TG 18:1_18:3_18:4

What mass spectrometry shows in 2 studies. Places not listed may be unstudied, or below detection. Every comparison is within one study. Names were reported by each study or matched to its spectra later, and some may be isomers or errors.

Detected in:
• blood serum (Homo sapiens) — 1 study
• brown adipose tissue (Mus musculus) — 1 study
• kidney (Mus musculus) — 1 study
• white adipose tissue (Mus musculus) — 1 study